Lemd2 (LEM domain-containing protein 2) in Mus musculus [Q6DVA0]

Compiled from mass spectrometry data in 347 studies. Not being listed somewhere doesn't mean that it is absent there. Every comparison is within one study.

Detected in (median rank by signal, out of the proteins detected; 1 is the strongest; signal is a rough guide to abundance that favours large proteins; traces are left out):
- MIN6 cells [#880 of 8300 (1 study)]
- hepatoma cells [#950 of 8600 (1 study)]
- cerebral microvessels [#550 of 2300 (1 study)]
- aortic root [#600 of 2400 (1 study)]
- thoracic aorta [#1100 of 7900 (1 study)]
- naive CD4+ T cells [#960 of 4200 (2 studies, 780 to 1100)]
- kidney glomerulus [#1400 of 8800 (1 study)]
- activated CD4+ T cells [#1200 of 4600 (2 studies, 780 to 1600)]
- GT1-7 cells [#1200 of 4200 (1 study)]
- mast cells [#1600 of 6600 (1 study)]
- podocytes [#1400 of 5500 (2 studies, 1400 to 1500)]
- Neuro-2a cells [#1700 of 6900 (3 studies, 1600 to 4000)]
- primary neurons [#1900 of 9200 (1 study)]
- lung tumor [#1500 of 5500 (1 study)]
- cancer-associated fibroblasts [#1500 of 5500 (1 study)]
- superior mesenteric artery [#1000 of 2400 (1 study)]
- colon epithelium (Mus musculus with Citrobacter rodentium) [#1700 of 6300 (1 study)]
- distal colon [#1700 of 6000 (1 study)]
- glomerular endothelial cells [#1400 of 4000 (1 study)]
- tibialis anterior muscle [#1200 of 3000 (1 study)]
- proximal colon [#1700 of 5900 (1 study)]
- C2C12 cells [#1900 of 7200 (1 study)]
- spinal cord macrophages [#2100 of 8400 (1 study)]
- lung fibroblasts [#2000 of 7100 (1 study)]
- muscle stem cells [#1800 of 5900 (2 studies, 810 to 2900)]
- aorta [#1500 of 4000 (4 studies, 1100 to 2300)]
- ileum [#1900 of 6100 (1 study)]
- induced regulatory T cells [#1500 of 3800 (1 study)]
- J774A.1 cells [#1900 of 5900 (1 study)]
- soleus muscle [#1800 of 4800 (5 studies, 1400 to 2700)]
- diaphragm [#2000 of 6100 (1 study)]
- testis [#2300 of 7800 (4 studies, 1500 to 2700)]
- glomeruli [#2500 of 9700 (1 study)]
- mesangial cells [#1500 of 3500 (1 study)]
- skeletal muscle fibers [#1100 of 1800 (1 study)]
- intestine [#2300 of 7600 (3 studies, 1800 to 2500)]
- liver sinusoidal endothelial cells [#2200 of 6500 (1 study)]
- bone marrow inflammatory monocytes [#2200 of 6700 (1 study)]
- B16-F10 cells [#2400 of 7400 (1 study)]
- paw skin [#2300 of 6900 (2 studies, 2000 to 2600)]
- LLC cells [#2000 of 5500 (1 study)]
- skin fibroblasts [#2000 of 5400 (1 study)]
- bEnd.3 cells [#2000 of 5300 (2 studies, 2000 to 2100)]
- B16 cells [#2100 of 5600 (1 study)]
- gonadal white adipocytes [#2500 of 7600 (1 study)]
- nucleus pulposus [#1900 of 4300 (1 study)]
- liver-recruited macrophages [#1900 of 4600 (1 study)]
- back skin dermis [#1300 of 1900 (1 study)]
- gastrocnemius muscle [#1900 of 4100 (3 studies, 1800 to 2600)]
- skeletal muscle [#1800 of 3800 (9 studies, middle half 1700 to 2000)]
- fibroblasts [#2300 of 6400 (2 studies, 1300 to 3300)]
- lymph node T cells [#2500 of 7000 (1 study)]
- cardiac outflow tract [#2300 of 6200 (1 study)]
- tendon [#1400 of 2300 (1 study)]
- stomach [#2600 of 7700 (3 studies, 2400 to 3400)]
- heart left ventricle [#2100 of 5100 (2 studies, 2100 to 2200)]
- gastric epithelial cells [#2000 of 4400 (1 study)]
- bone marrow-derived macrophages [#2400 of 6200 (8 studies, middle half 2100 to 3100)]
- C2C12 myotubes [#1900 of 3800 (3 studies, 920 to 2000)]
- quadriceps muscle [#2000 of 4200 (2 studies, 1500 to 2500)]
- tenocytes [#2400 of 6200 (1 study)]
- E0771 cells [#2400 of 6000 (1 study)]
- pancreas [#2700 of 7400 (2 studies, 2500 to 2900)]
- pancreatic cancer cells [#2700 of 7100 (1 study)]
- intestinal epithelial cells [#2700 of 7300 (1 study)]
- intestinal crypts [#1900 of 3800 (2 studies, 1300 to 2600)]
- naive CD8+ T cells [#2200 of 4700 (2 studies, 1900 to 2500)]
- NSC-34 cells [#2600 of 6300 (1 study)]
- cardiomyocytes [#2500 of 5800 (2 studies, 2400 to 2600)]
- colon [#2900 of 8200 (4 studies, 2100 to 3800)]
- peritoneal mast cells [#2200 of 4700 (1 study)]
- bone marrow neutrophils [#2100 of 4100 (2 studies, 2000 to 2200)]
- cortical astrocytes [#2700 of 6500 (1 study)]
- embryonic cerebral cortex [#2600 of 6200 (2 studies, 1700 to 3500)]
- RAW264.7 cells [#2600 of 5700 (2 studies, 2500 to 2600)]
- colon epithelial cells [#2600 of 5800 (4 studies, 1700 to 3400)]
- macrophages [#2500 of 5500 (2 studies, 2000 to 3000)]
- embryonic fibroblasts [#2800 of 6500 (15 studies, middle half 2300 to 3400)]
- splenic red pulp macrophages [#2800 of 6400 (1 study)]
- calvarial osteoblasts [#2400 of 4800 (1 study)]
- thymus [#3100 of 7900 (2 studies, 2800 to 3300)]
- adipose tissue [#2800 of 6500 (1 study)]
- sciatic nerve [#2900 of 6700 (4 studies, 2500 to 3100)]
- pancreatic islets [#3000 of 7200 (4 studies, 2100 to 4600)]
- right atrium [#2600 of 5500 (2 studies, 1700 to 3500)]
- CD4+ T cells [#3000 of 7200 (4 studies, 2200 to 4700)]
- glomerulus [#2500 of 5100 (4 studies, 1000 to 2900)]
- NIH-3T3 cells [#2700 of 5700 (5 studies, 2300 to 2800)]
- lymph node fibroblastic reticular cells [#1900 of 2800 (1 study)]
- alveolar type 2 cells [#2200 of 3700 (1 study)]
- γδT17 cells [#2800 of 6100 (1 study)]
- astrocytes [#3000 of 6800 (2 studies, 2800 to 3200)]
- T cells [#3100 of 7400 (1 study)]
- circle of Willis [#2300 of 4000 (1 study)]
- right ventricle [#2500 of 4900 (3 studies, 2000 to 3500)]
- peritoneal exudate cells [#2500 of 4700 (1 study)]
- heart [#2500 of 4800 (13 studies, middle half 1900 to 2900)]
- colon (Mus musculus with Citrobacter rodentium) [#2500 of 4700 (1 study)]
- large intestine [#3100 of 7300 (1 study)]
- ovary [#3100 of 6900 (2 studies, 3000 to 3100)]
- cultured microglia [#3100 of 7000 (1 study)]
- visceral adipose tissue [#3000 of 6300 (2 studies, 2000 to 4000)]
- bone marrow monocytes [#2400 of 4200 (1 study)]
- small intestine [#2900 of 6000 (2 studies, 2400 to 3500)]
- Paneth cells (Mus musculus with Salmonella enterica) [#2600 of 4600 (1 study)]
- spleen [#3400 of 8100 (7 studies, 2500 to 4300)]
- subcutaneous adipose tissue [#3000 of 6200 (2 studies, 2200 to 3800)]
- left ventricle [#2700 of 4800 (3 studies, 1900 to 3100)]
- Th2 cells [#3300 of 7200 (2 studies, 2900 to 3600)]
- brain endothelial cells [#2900 of 5500 (3 studies, 2200 to 3000)]
- B cells [#3000 of 6000 (3 studies, 1900 to 5100)]
- osteoclasts [#2300 of 3500 (1 study)]
- small intestine epithelium [#2700 of 4900 (1 study)]
- retina [#3000 of 5900 (6 studies, 1600 to 4000)]
- Y1 cells [#2300 of 3400 (1 study)]
- neural retina [#3100 of 6200 (2 studies, 2600 to 3600)]
- hepatocytes [#3200 of 6600 (3 studies, 1400 to 3500)]
- lung [#3000 of 6000 (14 studies, middle half 2000 to 3400)]
- cerebellum [#3200 of 6600 (5 studies, 420 to 4400)]
- hematopoietic progenitor cells [#3200 of 6600 (1 study)]
- epididymal white adipose tissue [#3100 of 6200 (3 studies, 2200 to 5000)]
- Paneth cells [#2700 of 4600 (1 study)]
- mini-oocytes [#3100 of 6000 (1 study)]
- late 1-cell embryo [#2900 of 5200 (2 studies, 2600 to 3200)]
- inhibitory forebrain neurons [#2500 of 3800 (1 study)]
- primary myoblasts [#2900 of 5000 (2 studies, 2700 to 3000)]
- cortical neurons [#3100 of 6000 (5 studies, 2200 to 3700)]
- muscle-tendon junction [#2400 of 3400 (1 study)]
- microglia [#3300 of 6300 (7 studies, 2100 to 3900)]
- peritoneal macrophages [#3400 of 6800 (1 study)]
- full-grown oocytes [#2700 of 4200 (1 study)]
- lung neutrophils [#2600 of 4000 (2 studies, 2500 to 2700)]
- forebrain excitatory neurons [#2800 of 4700 (1 study)]
- dorsal root ganglion [#3700 of 7900 (3 studies, 3400 to 4300)]
- subcutaneous white adipose tissue [#3500 of 7100 (2 studies, 3200 to 3800)]
- spinal cord stem cell cultures [#2900 of 4900 (1 study)]
- MII oocytes [#3000 of 5200 (2 studies, 3000 to 3100)]
- gonadal adipose tissue [#3400 of 6400 (1 study)]
- cerebral cortex [#3100 of 5300 (4 studies, 1800 to 4400)]
- sperm [#2800 of 4600 (2 studies, 2500 to 3200)]
- spleen B cells [#3200 of 5900 (2 studies, 2800 to 3700)]
- natural killer cells [#2900 of 4600 (2 studies)]
- activated B cells [#3800 of 7800 (2 studies, 3500 to 4000)]
- CD8+ T cells [#3500 of 6800 (7 studies, 1900 to 4500)]
- alveolar macrophages [#2700 of 4000 (1 study)]
- N9 microglia [#3500 of 6300 (1 study)]
- Hepa 1-6 cells [#3400 of 6100 (2 studies, 2900 to 3900)]
- MEF cells [#3100 of 5100 (1 study)]
- brown adipose tissue [#3400 of 6000 (5 studies, 2400 to 4200)]
- immortalized bone marrow-derived macrophages [#3300 of 5700 (2 studies, 3300 to 3400)]
- CGR8 cells [#3400 of 6000 (1 study)]
- embryonic stem cells [#3500 of 6100 (7 studies, 2400 to 4900)]
- neocortex [#3200 of 5100 (1 study)]
- forearm bone [#3600 of 6400 (1 study)]
- Th17 cells [#3500 of 6000 (1 study)]
- round spermatids [#3800 of 7000 (1 study)]
- liver [#3700 of 6400 (33 studies, middle half 3200 to 4200)]
- kidney [#3800 of 6800 (9 studies, middle half 3600 to 4200)]
- pericytes [#3300 of 5000 (1 study)]
- pancreatic epithelial cells [#3500 of 5400 (1 study)]
- LM3 cells [#3600 of 5800 (1 study)]
- embryo head [#4100 of 7400 (1 study)]
- dentate gyrus [#3300 of 4700 (1 study)]
- BMA3.1A7 cells [#3500 of 5500 (1 study)]
- blood myeloid cells [#3800 of 6000 (1 study)]
- hippocampal neurons [#4200 of 7300 (2 studies, 3900 to 4400)]
- forebrain [#4200 of 7600 (1 study)]
- bone marrow [#4300 of 7600 (2 studies, 3900 to 4700)]
- small cell lung cancer cells [#3700 of 5700 (1 study)]
- hippocampus [#4300 of 7300 (5 studies, 3800 to 5000)]
- pelvis [#3900 of 6100 (1 study)]
- femur [#4000 of 6200 (1 study)]
- AML cells [#3800 of 5600 (1 study)]
- BV-2 cells [#4400 of 7100 (2 studies, 4100 to 4700)]
- kidney tubules [#4300 of 6600 (1 study)]
- spermatocytes [#4400 of 7000 (1 study)]
- spermatogonia [#4500 of 7300 (1 study)]
- cytotoxic T cells [#4500 of 6800 (3 studies, 4400 to 4600)]
- somites [#4900 of 7800 (1 study)]
- IMG microglial cells [#5000 of 7700 (2 studies)]
- pluripotent stem cells [#4800 of 7000 (1 study)]
- anterior presomitic mesoderm [#5100 of 7800 (1 study)]
- ML-1 cells [#4900 of 7000 (1 study)]
- brain [#5200 of 7800 (5 studies, 2900 to 5600)]
- striatum [#5600 of 8800 (1 study)]
- blood progenitor cells [#5700 of 8300 (1 study)]
- thalamus [#6100 of 8800 (1 study)]

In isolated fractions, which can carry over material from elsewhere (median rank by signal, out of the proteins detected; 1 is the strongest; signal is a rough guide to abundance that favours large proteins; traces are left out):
- B16-F10 cells, protein aggregates [#11 of 1400 (1 study)]
- C2C12 cells, nucleus [#330 of 5800 (1 study)]
- brain microvessels, microvascular fragments [#1900 of 9100 (1 study)]
- pluripotent stem cells, chromatin [#1600 of 5600 (1 study)]
- bone marrow, membranes [#2100 of 8500 (1 study)]

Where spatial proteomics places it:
- endoplasmic reticulum (UniProt gives nucleus and cytoplasm) [cortical neurons, primary neurons]
- endoplasmic reticulum and golgi apparatus (UniProt gives nucleus and cytoplasm) [E14TG2a cells]

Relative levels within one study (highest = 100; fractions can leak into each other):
- late 1-cell embryo 100, late 2-cell embryo 83, MII oocytes 80, 4-cell embryo 57, down to 8-cell embryo 23
- cultured microglia 100, microglia 83, BV-2 cells 32
- cerebellum 100, hippocampus 50, cerebral cortex 50
- skeletal muscle 100, stomach 86, small intestine 81, lung 61, down to brain 27
- paw skin 100, sciatic nerve 63, dorsal root ganglion 45, dorsal spinal cord 19
- fractions of neural stem cells: nucleus 100, whole 42, cytosol 14
- fractions of 4T1 cells: motile vesicles 100, blebbisomes 64, 2800 g pellet 38, large extracellular vesicles 17, down to small extracellular vesicles 3

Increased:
- splenic follicular B cells from mice, sorted and activated in culture with anti-IgM and IL-4 for 24 h | Myc knockout vs control | 1.6x (n=3)
- primary CD4+ T cells from mice transduced with an empty vector | CD3/CD28 activation for 48 h vs non-stimulated, empty vector | 1.5x (n=4)
- mouse embryonic fibroblasts and early iPSC colonies during reprogramming with Yamanaka factors | CYLD-deficient vs wild-type, day 3 of reprogramming | 1.5x (n=3)
- epididymal visceral white adipose tissue of mice | 4 weeks high-fat diet then 4 weeks chow vs 8 weeks regular chow | quantified only in HFD then chow (n=5)
- hearts of mice | Rbm20-R636Q homozygous (DCM) vs wild type, both given PBS | 1.3x (n=4)
- cytoplasmic fraction of livers from 3-month-old C57BL/6 mice | hepatocyte-specific Atg7 knockout vs control | 3.1x
- cytoplasmic fraction of livers from 3-month-old C57BL/6 mice | hepatocyte Atg7 knockout with p62 S351A vs control | 2.8x
- cytoplasmic fraction of livers from 3-month-old C57BL/6 mice | hepatocyte Atg7 knockout with p62 T352A vs control | 2.3x
- macrophages differentiated in culture from mouse Hoxb8 progenitors with M-CSF | LPS (100 ng/ml, 24 h) vs untrained | 1.7x (n=4)
- sorted male germ cells from mouse testis | zygotene vs leptotene spermatocytes | 1.6x (n=3)
- splenic B cells from adult C57BL/6J mice | fluvastatin pre-treatment vs none, both LPS + IL-4 in cholesterol-free medium | 1.6x (n=4)

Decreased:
- mouse oocytes and preimplantation embryos | 8-cell embryo vs 4-cell embryo | 2.2x (n=3)
- aorta arch of adult male Ldlr-/- mice | high-fat diet vs normal chow diet | 1.6x (n=5)
- B cells purified from lymph nodes of adult C57BL/6 mice | anti-CD40 (40 h) vs naive | 1.8x (n=3)
- B cells purified from lymph nodes of adult C57BL/6 mice | anti-CD40 + IL-4 (40 h) vs naive | 1.7x (n=3)
- B cells purified from lymph nodes of adult C57BL/6 mice | anti-IgM (40 h) vs naive | 2.5x (n=3)
- B cells purified from lymph nodes of adult C57BL/6 mice | anti-IgM + anti-CD40 (40 h) vs naive | 2.9x (n=3); this study has 2 more such comparisons
- brain of C57BL/6J mice | 4 weeks vs 1 week of age | 2.1x (n=9)
- CD8+ T cells from wild-type mice | CD3/CD28 stimulation for 48 h vs not stimulated, Foxk1 knockout | 2.4x (n=4)
- EpCAM+ colonic epithelial cells sorted from distal colon of C57BL/6 mice | wild-type C. rodentium-attached cells (6 dpi) vs uninfected | 1.4x (n=3)
- EpCAM+ colonic epithelial cells sorted from distal colon of C57BL/6 mice | CRM12 C. rodentium-attached cells (6 dpi) vs uninfected | 1.3x (n=3)
- mouse embryonic fibroblasts and early iPSC colonies during reprogramming with Yamanaka factors | day 3 vs day 0 of reprogramming, wild-type | 2x (n=3)
- mouse embryonic fibroblasts and early iPSC colonies during reprogramming with Yamanaka factors | day 3 vs day 0 of reprogramming, CYLD-deficient | 1.5x (n=3)
- mouse embryonic stem cells (E14TG2a) differentiated towards epiblast-like cells | 48 h of epiblast-like cell induction vs untreated | 1.7x (n=4)
- female 1.8 XX mouse embryonic stem cells | XO vs XX wild type | 2x (n=6)
- allograft tumors of mouse melanoma cells grown in C57BL/6 mice | Ndufs4 knockout vs non-targeting control | 1.3x (n=4)
- primary hepatocytes isolated from liver of adult male C57BL/6NTac mice and 2D-cultured vs liver of adult male C57BL/6NTac mice | 24 h 2D culture of primary hepatocytes vs whole liver | 1.5x (n=8)
- right ventricle of mice | Pkp2 conditional knockout vs control | 1.3x (n=5)
- sorted male germ cells from mouse testis | round spermatids vs late diplotene spermatocytes | 1.6x (n=3)
- superior mesenteric artery of 14-week-old mice | smooth muscle-specific LRP1 knockout vs wild type | 2x (n=4)

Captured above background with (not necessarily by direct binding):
- BCR-ABL1 transformed mouse pre-B leukemia cells with Ikzf1 and Ikzf3 dual CRISPR knockout, anti-beta-catenin pull-downs vs BCR-ABL1 transformed mouse pre-B leukemia cells with Ikzf1 and Ikzf3 dual CRISPR knockout, anti-IgG control pull-downs | anti-beta-catenin pull-down vs IgG control pull-down, in Ikzf1/Ikzf3 knockout cells | quantified only in KO beta-catenin IP (n=3)
- streptavidin pull-downs of EdU-labelled DNA-bound proteins from murine polyomavirus-infected C57 mouse embryonic fibroblasts | EdU pulse-chase (2 h) vs DMSO control with 2 h chase | 6.5x (n=5)
- streptavidin pull-downs from mouse IMCD3 cells expressing BioID2 fusion constructs | cilia-targeted BioID2 vs BioID2 alone, in Dlg1 knockout cells | 2.1x (n=6, technical repeats)

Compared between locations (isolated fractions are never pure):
- extracellular vesicles from mouse 4T1 breast cancer cells | MoVes vs small EVs | 34x higher (n=3)
- extracellular vesicles from mouse 4T1 breast cancer cells | MoVes vs large EVs | 5x higher (n=3)
- Mus musculus | brain capillary fraction vs whole brain lysate | 2.2x higher (n=4)
- Mus musculus | isolated brain endothelial cells vs full brain tissue | 5.3x higher (n=4)
- Mus musculus | dorsal spinal cord vs dorsal root ganglia | 2.3x lower (n=6)
- Mus musculus | kidney vs brain | 1.3x higher (n=2)
- Mus musculus nuclear extract | lung vs liver, ZT10 | 2.7x higher (n=3)
- mouse neural stem cells | nucleus vs whole cell input | 2.4x higher (n=4)
- mouse neural stem cells | nucleus vs cytosol | 7x higher (n=4)

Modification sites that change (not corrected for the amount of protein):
- S145 phosphorylation (Q6DVA0): 3T3-L1 adipocytes differentiated in culture from fibroblasts | insulin stimulation vs no insulin, both untreated | 2.8x lower (n=4)
- S145 phosphorylation (Q6DVA0): mouse 3T3-L1 adipocytes differentiated in culture | chronic insulin vs untreated, both insulin-stimulated | 1.7x lower (n=4)
- S145 phosphorylation (Q6DVA0): mouse 3T3-L1 adipocytes differentiated in culture | dexamethasone vs untreated, both insulin-stimulated | 2.1x higher (n=4)
- S145 phosphorylation (Q6DVA0): mouse 3T3-L1 adipocytes differentiated in culture | dexamethasone vs untreated, both unstimulated | 2x higher (n=4)
- S149 phosphorylation (Q6DVA0): 3T3-L1 adipocytes differentiated in culture from fibroblasts | BCNU and auranofin (2 h) vs untreated, both stimulated with insulin | 2.4x lower (n=4)
- S149 phosphorylation (Q6DVA0): mouse 3T3-L1 adipocytes differentiated in culture | insulin (100 nM, 10 min) vs no insulin, in dexamethasone-treated cells | 1.6x lower (n=4)
- S149 phosphorylation (Q6DVA0): mouse 3T3-L1 adipocytes differentiated in culture | chronic insulin vs untreated, both insulin-stimulated | 1.7x higher (n=4)
- S149 phosphorylation (Q6DVA0): mouse 3T3-L1 adipocytes differentiated in culture | antimycin A vs untreated, both insulin-stimulated | 1.9x higher (n=4)
- S149 phosphorylation (Q6DVA0): mouse Ba/F3 pro-B cells expressing JAK2 | ruxolitinib and EPO vs EPO alone, wild-type JAK2 | 2.3x higher (n=4)
- S150 phosphorylation (Q6DVA0): mouse 3T3-L1 adipocytes differentiated in culture | insulin (100 nM, 10 min) vs no insulin, in dexamethasone-treated cells | 1.6x lower (n=4)
- S150 phosphorylation (Q6DVA0): mouse 3T3-L1 adipocytes differentiated in culture | chronic insulin vs untreated, both insulin-stimulated | 1.7x higher (n=4)
- S150 phosphorylation (Q6DVA0): mouse 3T3-L1 adipocytes differentiated in culture | antimycin A vs untreated, both insulin-stimulated | 1.9x higher (n=4)
- S150 phosphorylation (Q6DVA0): mouse Ba/F3 pro-B cells expressing JAK2 | ruxolitinib and EPO vs EPO alone, wild-type JAK2 | 2.3x higher (n=4)
- S5 phosphorylation (Q6DVA0): mouse 3T3-L1 adipocytes differentiated in culture | TNF vs untreated, both insulin-stimulated | 2.7x higher (n=4)
- S5 phosphorylation (Q6DVA0): mouse 3T3-L1 adipocytes differentiated in culture | TNF vs untreated, both unstimulated | 2.4x higher (n=4)
- S505 phosphorylation (Q6DVA0): mouse Ba/F3 pro-B cells expressing JAK2 V617F | MEK inhibitor vs DMSO | quantified only in DMSO (n=4)
- S507 phosphorylation (Q6DVA0): quiescent primary lung fibroblasts from mice, grown to confluence in culture | 32 °C vs 37 °C, both in 350 mOsm/l medium | 1.4x lower (n=2)
- S509 phosphorylation (Q6DVA0): mouse 3T3-L1 adipocytes differentiated in culture | insulin (100 nM, 10 min) vs no insulin, in dexamethasone-treated cells | 2x lower (n=4)
- S509 phosphorylation (Q6DVA0): mouse 3T3-L1 adipocytes differentiated in culture | chronic insulin vs untreated, both insulin-stimulated | 4.2x higher (n=4)
- S509 phosphorylation (Q6DVA0): mouse 3T3-L1 adipocytes differentiated in culture | dexamethasone vs untreated, both insulin-stimulated | 1.5x higher (n=4)
- S509 phosphorylation (Q6DVA0): mouse 3T3-L1 adipocytes differentiated in culture | TNF vs untreated, both insulin-stimulated | 2.2x higher (n=4)
- S509 phosphorylation (Q6DVA0): mouse 3T3-L1 adipocytes differentiated in culture | antimycin A vs untreated, both insulin-stimulated | 2.2x higher (n=4)
- S509 phosphorylation (Q6DVA0): mouse Ba/F3 pro-B cells expressing JAK2 | JAK2 V617F vs wild-type JAK2, both untreated | quantified only in V617F untreated (n=4)
- S509 phosphorylation (Q6DVA0): mouse Ba/F3 pro-B cells expressing JAK2 V617F | Ybx1 shRNA knockdown vs non-targeting shRNA | 1.7x higher (n=4)